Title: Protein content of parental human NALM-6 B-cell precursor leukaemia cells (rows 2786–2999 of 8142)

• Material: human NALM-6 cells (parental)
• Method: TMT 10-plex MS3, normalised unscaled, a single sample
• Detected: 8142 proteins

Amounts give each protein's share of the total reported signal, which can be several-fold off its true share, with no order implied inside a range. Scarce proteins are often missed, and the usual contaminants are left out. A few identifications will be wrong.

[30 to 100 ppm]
{"gene": "AAAS", "protein id": "Q9NRG9", "name": "Aladin"}
{"gene": "ABRAXAS2", "protein id": "Q15018", "name": "BRISC complex subunit Abraxas 2"}
{"gene": "ACP1", "protein id": "P24666", "name": "Low molecular weight phosphotyrosine protein phosphatase"}
{"gene": "ACSL1", "protein id": "P33121", "name": "Long-chain-fatty-acid--CoA ligase 1"}
{"gene": "AGO1", "protein id": "Q9UL18", "name": "Protein argonaute-1"}
{"gene": "AKAP17A", "protein id": "Q02040", "name": "A-kinase anchor protein 17A"}
{"gene": "AL121594.1", "protein id": "GENCDS_ENST00000557565.1", "name": ""}
{"gene": "ANKRD27", "protein id": "Q96NW4", "name": "Ankyrin repeat domain-containing protein 27"}
{"gene": "ASL", "protein id": "P04424", "name": "Argininosuccinate lyase"}
{"gene": "ATF2", "protein id": "P15336", "name": "Cyclic AMP-dependent transcription factor ATF-2"}
{"gene": "BCL11A", "protein id": "Q9H165", "name": "BCL11 transcription factor A"}
{"gene": "BLNK", "protein id": "Q8WV28", "name": "B-cell linker protein"}
{"gene": "BRIP1", "protein id": "Q9BX63", "name": "Fanconi anemia group J protein"}
{"gene": "CAPN7", "protein id": "Q9Y6W3", "name": "Calpain-7"}
{"gene": "CBX8", "protein id": "Q9HC52", "name": "Chromobox protein homolog 8"}
{"gene": "CCDC9", "protein id": "Q9Y3X0", "name": "Coiled-coil domain-containing protein 9"}
{"gene": "CCNA2", "protein id": "P20248", "name": "Cyclin-A2"}
{"gene": "CCNH", "protein id": "P51946", "name": "Cyclin-H"}
{"gene": "CDC16", "protein id": "Q13042", "name": "Cell division cycle protein 16 homolog"}
{"gene": "CDC23", "protein id": "Q9UJX2", "name": "Cell division cycle protein 23 homolog"}
{"gene": "CEP290", "protein id": "O15078", "name": "Centrosomal protein of 290 kDa"}
{"gene": "CEP350", "protein id": "Q5VT06", "name": "Centrosome-associated protein 350"}
{"gene": "CGN", "protein id": "Q9P2M7", "name": "Cingulin"}
{"gene": "CHMP1A", "protein id": "Q9HD42", "name": "Charged multivesicular body protein 1a"}
{"gene": "COQ8A", "protein id": "Q8NI60", "name": "Atypical kinase COQ8A, mitochondrial"}
{"gene": "CORO1B", "protein id": "Q9BR76", "name": "Coronin-1B"}
{"gene": "COX6B1", "protein id": "P14854", "name": "Cytochrome c oxidase subunit 6B1"}
{"gene": "CPNE2", "protein id": "Q96FN4", "name": "Copine-2"}
{"gene": "CPPED1", "protein id": "Q9BRF8", "name": "Serine/threonine-protein phosphatase CPPED1"}
{"gene": "CPSF4", "protein id": "O95639", "name": "Cleavage and polyadenylation specificity factor subunit 4"}
{"gene": "CRK", "protein id": "P46108", "name": "Adapter molecule crk"}
{"gene": "CROCC", "protein id": "Q5TZA2", "name": "Rootletin"}
{"gene": "CSTF2", "protein id": "P33240", "name": "Cleavage stimulation factor subunit 2"}
{"gene": "CTBP2", "protein id": "P56545", "name": "C-terminal-binding protein 2"}
{"gene": "CTDP1", "protein id": "Q9Y5B0", "name": "RNA polymerase II subunit A C-terminal domain phosphatase"}
{"gene": "CTH", "protein id": "P32929", "name": "Cystathionine gamma-lyase"}
{"gene": "CXorf56", "protein id": "GENCDS_ENST00000644802.1", "name": "chromosome X open reading frame 56"}
{"gene": "CYTH1", "protein id": "Q15438", "name": "Cytohesin-1"}
{"gene": "DAGLB", "protein id": "Q8NCG7", "name": "Diacylglycerol lipase-beta"}
{"gene": "DCXR", "protein id": "Q7Z4W1", "name": "L-xylulose reductase"}
{"gene": "DDHD2", "protein id": "O94830", "name": "Triacylglycerol hydrolase DDHD2"}
{"gene": "DDX56", "protein id": "Q9NY93", "name": "Probable ATP-dependent RNA helicase DDX56"}
{"gene": "DHX40", "protein id": "Q8IX18", "name": "Probable ATP-dependent RNA helicase DHX40"}
{"gene": "DIABLO", "protein id": "Q9NR28", "name": "Diablo IAP-binding mitochondrial protein"}
{"gene": "DSTN", "protein id": "P60981", "name": "Destrin"}
{"gene": "ECI1", "protein id": "P42126", "name": "Enoyl-CoA delta isomerase 1, mitochondrial"}
{"gene": "EEF1A2", "protein id": "Q05639", "name": "Elongation factor 1-alpha 2"}
{"gene": "EIF2B2", "protein id": "P49770", "name": "Translation initiation factor eIF2B subunit beta"}
{"gene": "EMC2", "protein id": "Q15006", "name": "ER membrane protein complex subunit 2"}
{"gene": "ERI1", "protein id": "Q8IV48", "name": "3'-5' exoribonuclease 1"}
{"gene": "ESPL1", "protein id": "Q14674", "name": "Separin"}
{"gene": "FAIM", "protein id": "Q9NVQ4", "name": "Fas apoptotic inhibitory molecule 1"}
{"gene": "FAM120B", "protein id": "Q96EK7", "name": "Constitutive coactivator of peroxisome proliferator-activated receptor gamma"}
{"gene": "FTH1", "protein id": "P02794", "name": "Ferritin heavy chain"}
{"gene": "GAB2", "protein id": "Q9UQC2", "name": "GRB2-associated-binding protein 2"}
{"gene": "GCAT", "protein id": "O75600", "name": "2-amino-3-ketobutyrate coenzyme A ligase, mitochondrial"}
{"gene": "GCC1", "protein id": "Q96CN9", "name": "GRIP and coiled-coil domain-containing protein 1"}
{"gene": "GCSH", "protein id": "P23434", "name": "Glycine cleavage system H protein, mitochondrial"}
{"gene": "GLE1", "protein id": "Q53GS7", "name": "mRNA export factor GLE1"}
{"gene": "GNB4", "protein id": "Q9HAV0", "name": "Guanine nucleotide-binding protein subunit beta-4"}
{"gene": "GNPNAT1", "protein id": "Q96EK6", "name": "Glucosamine 6-phosphate N-acetyltransferase"}
{"gene": "GRWD1", "protein id": "Q9BQ67", "name": "Glutamate-rich WD repeat-containing protein 1"}
{"gene": "GUK1", "protein id": "Q16774", "name": "Guanylate kinase"}
{"gene": "HAGH", "protein id": "Q16775", "name": "Hydroxyacylglutathione hydrolase, mitochondrial"}
{"gene": "HAUS1", "protein id": "Q96CS2", "name": "HAUS augmin-like complex subunit 1"}
{"gene": "HEXA", "protein id": "P06865", "name": "Beta-hexosaminidase subunit alpha"}
{"gene": "HIST2H2AB", "protein id": "GENCDS_ENST00000331128.4", "name": "histone cluster 2 H2A family member b"}
{"gene": "HLA-C", "protein id": "P10321", "name": "HLA class I histocompatibility antigen, C alpha chain"}
{"gene": "HOMER1", "protein id": "Q86YM7", "name": "Homer protein homolog 1"}
{"gene": "IKBIP", "protein id": "Q70UQ0", "name": "Inhibitor of nuclear factor kappa-B kinase-interacting protein"}
{"gene": "IKBKG", "protein id": "Q9Y6K9", "name": "NF-kappa-B essential modulator"}
{"gene": "ILK", "protein id": "Q13418", "name": "Scaffold protein ILK"}
{"gene": "INO80", "protein id": "Q9ULG1", "name": "Chromatin-remodeling ATPase INO80"}
{"gene": "INPP4A", "protein id": "Q96PE3", "name": "Inositol polyphosphate-4-phosphatase type I A"}
{"gene": "INTS8", "protein id": "Q75QN2", "name": "Integrator complex subunit 8"}
{"gene": "ITCH", "protein id": "Q96J02", "name": "E3 ubiquitin-protein ligase Itchy homolog"}
{"gene": "KDM5A", "protein id": "P29375", "name": "Lysine-specific demethylase 5A"}
{"gene": "KIAA1143", "protein id": "Q96AT1", "name": "Uncharacterized protein KIAA1143"}
{"gene": "KIF20A", "protein id": "O95235", "name": "Kinesin-like protein KIF20A"}
{"gene": "KIF3A", "protein id": "Q9Y496", "name": "Kinesin-like protein KIF3A"}
{"gene": "LACTB2", "protein id": "Q53H82", "name": "Endoribonuclease LACTB2"}
{"gene": "LAMTOR2", "protein id": "Q9Y2Q5", "name": "Ragulator complex protein LAMTOR2"}
{"gene": "LANCL2", "protein id": "Q9NS86", "name": "LanC-like protein 2"}
{"gene": "LARP4", "protein id": "Q71RC2", "name": "La-related protein 4"}
{"gene": "LIMK2", "protein id": "P53671", "name": "LIM domain kinase 2"}
{"gene": "LIN54", "protein id": "Q6MZP7", "name": "Protein lin-54 homolog"}
{"gene": "LRRC8D", "protein id": "Q7L1W4", "name": "Volume-regulated anion channel subunit LRRC8D"}
{"gene": "LSM6", "protein id": "P62312", "name": "U6 snRNA-associated Sm-like protein LSm6"}
{"gene": "MACROD1", "protein id": "Q9BQ69", "name": "ADP-ribose glycohydrolase MACROD1"}
{"gene": "MAP7D3", "protein id": "Q8IWC1", "name": "MAP7 domain-containing protein 3"}
{"gene": "MCTP2", "protein id": "Q6DN12", "name": "Multiple C2 and transmembrane domain-containing protein 2"}
{"gene": "MED16", "protein id": "Q9Y2X0", "name": "Mediator of RNA polymerase II transcription subunit 16"}
{"gene": "MEF2D", "protein id": "Q14814", "name": "Myocyte-specific enhancer factor 2D"}
{"gene": "METTL14", "protein id": "Q9HCE5", "name": "N(6)-adenosine-methyltransferase non-catalytic subunit METTL14"}
{"gene": "MKLN1", "protein id": "Q9UL63", "name": "Muskelin"}
{"gene": "MRPL19", "protein id": "P49406", "name": "Large ribosomal subunit protein bL19m"}
{"gene": "MT1G", "protein id": "P13640", "name": "Metallothionein-1G"}
{"gene": "MTCH2", "protein id": "Q9Y6C9", "name": "Mitochondrial carrier homolog 2"}
{"gene": "MVD", "protein id": "P53602", "name": "Diphosphomevalonate decarboxylase"}
{"gene": "MYDGF", "protein id": "Q969H8", "name": "Myeloid-derived growth factor"}
{"gene": "NAXE", "protein id": "Q8NCW5", "name": "NAD(P)H-hydrate epimerase"}
{"gene": "NBEAL2", "protein id": "Q6ZNJ1", "name": "Neurobeachin-like protein 2"}
{"gene": "NCOA7", "protein id": "Q8NI08", "name": "Nuclear receptor coactivator 7"}
{"gene": "NDE1", "protein id": "Q9NXR1", "name": "Nuclear distribution protein nudE homolog 1"}
{"gene": "NDUFA5", "protein id": "Q16718", "name": "NADH dehydrogenase [ubiquinone] 1 alpha subcomplex subunit 5"}
{"gene": "NDUFB10", "protein id": "O96000", "name": "NADH dehydrogenase [ubiquinone] 1 beta subcomplex subunit 10"}
{"gene": "NFRKB", "protein id": "Q6P4R8", "name": "Nuclear factor related to kappa-B-binding protein"}
{"gene": "NFYC", "protein id": "Q13952", "name": "Nuclear transcription factor Y subunit gamma"}
{"gene": "NKTR", "protein id": "P30414", "name": "NK-tumor recognition protein"}
{"gene": "NOB1", "protein id": "Q9ULX3", "name": "RNA-binding protein NOB1"}
{"gene": "NOP16", "protein id": "Q9Y3C1", "name": "Nucleolar protein 16"}
{"gene": "NRBP1", "protein id": "Q9UHY1", "name": "Nuclear receptor-binding protein"}
{"gene": "NUDCD2", "protein id": "Q8WVJ2", "name": "NudC domain-containing protein 2"}
{"gene": "NUP58", "protein id": "Q9BVL2", "name": "Nucleoporin p58/p45"}
{"gene": "ODF2", "protein id": "Q5BJF6", "name": "Outer dense fiber protein 2"}
{"gene": "ORC4", "protein id": "O43929", "name": "Origin recognition complex subunit 4"}
{"gene": "OSBPL11", "protein id": "Q9BXB4", "name": "Oxysterol-binding protein-related protein 11"}
{"gene": "OTUD4", "protein id": "Q01804", "name": "OTU domain-containing protein 4"}
{"gene": "PBXIP1", "protein id": "Q96AQ6", "name": "Pre-B-cell leukemia transcription factor-interacting protein 1"}
{"gene": "PDCD6", "protein id": "O75340", "name": "Programmed cell death protein 6"}
{"gene": "PDXP", "protein id": "Q96GD0", "name": "Chronophin"}
{"gene": "PHAX", "protein id": "Q9H814", "name": "Phosphorylated adapter RNA export protein"}
{"gene": "POLR2C", "protein id": "P19387", "name": "DNA-directed RNA polymerase II subunit RPB3"}
{"gene": "PPP1CA", "protein id": "P62136", "name": "Serine/threonine-protein phosphatase PP1-alpha catalytic subunit"}
{"gene": "PPP2R5C", "protein id": "Q13362", "name": "Serine/threonine-protein phosphatase 2A 56 kDa regulatory subunit gamma isoform"}
{"gene": "PPP4C", "protein id": "P60510", "name": "Serine/threonine-protein phosphatase 4 catalytic subunit"}
{"gene": "PPT1", "protein id": "P50897", "name": "Palmitoyl-protein thioesterase 1"}
{"gene": "PRDX4", "protein id": "Q13162", "name": "Peroxiredoxin-4"}
{"gene": "PRKCA", "protein id": "P17252", "name": "Protein kinase C alpha type"}
{"gene": "PRKRA", "protein id": "O75569", "name": "Interferon-inducible double-stranded RNA-dependent protein kinase activator A"}
{"gene": "PYCR1", "protein id": "P32322", "name": "Pyrroline-5-carboxylate reductase 1, mitochondrial"}
{"gene": "PYCR2", "protein id": "Q96C36", "name": "Pyrroline-5-carboxylate reductase 2"}
{"gene": "QKI", "protein id": "Q96PU8", "name": "KH domain-containing RNA-binding protein QKI"}
{"gene": "RABGAP1L", "protein id": "GENCDS_ENST00000251507.8", "name": "RAB GTPase activating protein 1 like"}
{"gene": "RAF1", "protein id": "P04049", "name": "RAF proto-oncogene serine/threonine-protein kinase"}
{"gene": "RALB", "protein id": "P11234", "name": "Ras-related protein Ral-B"}
{"gene": "RANBP9", "protein id": "Q96S59", "name": "Ran-binding protein 9"}
{"gene": "RARS2", "protein id": "Q5T160", "name": "Probable arginine--tRNA ligase, mitochondrial"}
{"gene": "RASAL3", "protein id": "Q86YV0", "name": "RAS protein activator like-3"}
{"gene": "RBM7", "protein id": "Q9Y580", "name": "RNA-binding protein 7"}
{"gene": "RHOG", "protein id": "P84095", "name": "Rho-related GTP-binding protein RhoG"}
{"gene": "RIOK2", "protein id": "Q9BVS4", "name": "Serine/threonine-protein kinase RIO2"}
{"gene": "RIOX1", "protein id": "Q9H6W3", "name": "Ribosomal oxygenase 1"}
{"gene": "RIPK1", "protein id": "Q13546", "name": "Receptor-interacting serine/threonine-protein kinase 1"}
{"gene": "RMC1", "protein id": "Q96DM3", "name": "Regulator of MON1-CCZ1 complex"}
{"gene": "RPAP1", "protein id": "Q9BWH6", "name": "RNA polymerase II-associated protein 1"}
{"gene": "RPS4Y1", "protein id": "P22090", "name": "Small ribosomal subunit protein eS4, Y isoform 1"}
{"gene": "RPS6KA5", "protein id": "O75582", "name": "Ribosomal protein S6 kinase alpha-5"}
{"gene": "RRP15", "protein id": "Q9Y3B9", "name": "RRP15-like protein"}
{"gene": "RRP7A", "protein id": "Q9Y3A4", "name": "Ribosomal RNA-processing protein 7 homolog A"}
{"gene": "SASS6", "protein id": "Q6UVJ0", "name": "Spindle assembly abnormal protein 6 homolog"}
{"gene": "SCARB2", "protein id": "Q14108", "name": "Lysosome membrane protein 2"}
{"gene": "SCPEP1", "protein id": "Q9HB40", "name": "Retinoid-inducible serine carboxypeptidase"}
{"gene": "SEC61A1", "protein id": "P61619", "name": "Protein transport protein Sec61 subunit alpha isoform 1"}
{"gene": "SGPL1", "protein id": "O95470", "name": "Sphingosine-1-phosphate lyase 1"}
{"gene": "SH3BP1", "protein id": "Q9Y3L3", "name": "SH3 domain-binding protein 1"}
{"gene": "SHC1", "protein id": "P29353", "name": "SHC-transforming protein 1"}
{"gene": "SLC12A2", "protein id": "P55011", "name": "Solute carrier family 12 member 2"}
{"gene": "SLC12A6", "protein id": "Q9UHW9", "name": "Solute carrier family 12 member 6"}
{"gene": "SLC25A20", "protein id": "O43772", "name": "Mitochondrial carnitine/acylcarnitine carrier protein"}
{"gene": "SLC27A4", "protein id": "Q6P1M0", "name": "Long-chain fatty acid transport protein 4"}
{"gene": "SLC9A3R1", "protein id": "GENCDS_ENST00000262613.9", "name": "SLC9A3 regulator 1"}
{"gene": "SMAD2", "protein id": "Q15796", "name": "Mothers against decapentaplegic homolog 2"}
{"gene": "SMYD3", "protein id": "Q9H7B4", "name": "Histone-lysine N-methyltransferase SMYD3"}
{"gene": "SP100", "protein id": "P23497", "name": "Nuclear autoantigen Sp-100"}
{"gene": "SPOUT1", "protein id": "Q5T280", "name": "28S rRNA (uridine-N(3))-methyltransferase"}
{"gene": "SPTB", "protein id": "P11277", "name": "Spectrin beta chain, erythrocytic"}
{"gene": "SPTLC1", "protein id": "O15269", "name": "Serine palmitoyltransferase 1"}
{"gene": "SSR1", "protein id": "P43307", "name": "Translocon-associated protein subunit alpha"}
{"gene": "STK39", "protein id": "Q9UEW8", "name": "STE20/SPS1-related proline-alanine-rich protein kinase"}
{"gene": "SUCLG1", "protein id": "P53597", "name": "Succinate--CoA ligase [ADP/GDP-forming] subunit alpha, mitochondrial"}
{"gene": "SUDS3", "protein id": "Q9H7L9", "name": "Sin3 histone deacetylase corepressor complex component SDS3"}
{"gene": "SUMO1", "protein id": "P63165", "name": "Small ubiquitin-related modifier 1"}
{"gene": "SUMO2", "protein id": "P61956", "name": "Small ubiquitin-related modifier 2"}
{"gene": "SUN1", "protein id": "O94901", "name": "SUN domain-containing protein 1"}
{"gene": "TAOK2", "protein id": "Q9UL54", "name": "Serine/threonine-protein kinase TAO2"}
{"gene": "TCF20", "protein id": "Q9UGU0", "name": "Transcription factor 20"}
{"gene": "TDRD3", "protein id": "Q9H7E2", "name": "Tudor domain-containing protein 3"}
{"gene": "TIFA", "protein id": "Q96CG3", "name": "TRAF-interacting protein with FHA domain-containing protein A"}
{"gene": "TJP1", "protein id": "Q07157", "name": "Tight junction protein 1"}
{"gene": "TMA16", "protein id": "Q96EY4", "name": "Translation machinery-associated protein 16"}
{"gene": "TMEM209", "protein id": "Q96SK2", "name": "Transmembrane protein 209"}
{"gene": "TMEM43", "protein id": "Q9BTV4", "name": "Transmembrane protein 43"}
{"gene": "TMEM87A", "protein id": "Q8NBN3", "name": "Transmembrane protein 87A"}
{"gene": "TOE1", "protein id": "Q96GM8", "name": "Target of EGR1 protein 1"}
{"gene": "TOP3A", "protein id": "Q13472", "name": "DNA topoisomerase 3-alpha"}
{"gene": "TOP3B", "protein id": "O95985", "name": "DNA topoisomerase 3-beta-1"}
{"gene": "TRAF2", "protein id": "Q12933", "name": "TNF receptor-associated factor 2"}
{"gene": "TRIM22", "protein id": "Q8IYM9", "name": "E3 ubiquitin-protein ligase TRIM22"}
{"gene": "TRMT1", "protein id": "Q9NXH9", "name": "tRNA (guanine(26)-N(2))-dimethyltransferase"}
{"gene": "TRMT2A", "protein id": "Q8IZ69", "name": "tRNA (uracil-5-)-methyltransferase homolog A"}
{"gene": "TRUB1", "protein id": "Q8WWH5", "name": "Pseudouridylate synthase TRUB1"}
{"gene": "TSC2", "protein id": "P49815", "name": "Tuberin"}
{"gene": "TTC19", "protein id": "Q6DKK2", "name": "Tetratricopeptide repeat protein 19, mitochondrial"}
{"gene": "TTC7A", "protein id": "Q9ULT0", "name": "Tetratricopeptide repeat protein 7A"}
{"gene": "TUBB4A", "protein id": "P04350", "name": "Tubulin beta-4A chain"}
{"gene": "TXNDC12", "protein id": "O95881", "name": "Thioredoxin domain-containing protein 12"}
{"gene": "UBA7", "protein id": "P41226", "name": "Ubiquitin-like modifier-activating enzyme 7"}
{"gene": "USP16", "protein id": "Q9Y5T5", "name": "Ubiquitin carboxyl-terminal hydrolase 16"}
{"gene": "USP28", "protein id": "Q96RU2", "name": "Ubiquitin carboxyl-terminal hydrolase 28"}
{"gene": "UTP11", "protein id": "Q9Y3A2", "name": "Probable U3 small nucleolar RNA-associated protein 11"}
{"gene": "VPS29", "protein id": "Q9UBQ0", "name": "Vacuolar protein sorting-associated protein 29"}
{"gene": "VPS37B", "protein id": "Q9H9H4", "name": "Vacuolar protein sorting-associated protein 37B"}
{"gene": "WDR74", "protein id": "Q6RFH5", "name": "WD repeat-containing protein 74"}
{"gene": "WDR91", "protein id": "A4D1P6", "name": "WD repeat-containing protein 91"}
{"gene": "XPC", "protein id": "Q01831", "name": "DNA repair protein complementing XP-C cells"}
{"gene": "YBX3", "protein id": "P16989", "name": "Y-box-binding protein 3"}
{"gene": "YEATS4", "protein id": "O95619", "name": "YEATS domain-containing protein 4"}
{"gene": "ZBTB33", "protein id": "Q86T24", "name": "Transcriptional regulator Kaiso"}
{"gene": "ZC3H7B", "protein id": "Q9UGR2", "name": "Zinc finger CCCH domain-containing protein 7B"}
{"gene": "ZC3H8", "protein id": "Q8N5P1", "name": "Zinc finger CCCH domain-containing protein 8"}
{"gene": "ZCCHC3", "protein id": "Q9NUD5", "name": "Zinc finger CCHC domain-containing protein 3"}
{"gene": "ZNF813", "protein id": "Q6ZN06", "name": "Zinc finger protein 813"}
{"gene": "ZNHIT6", "protein id": "Q9NWK9", "name": "Box C/D snoRNA protein 1"}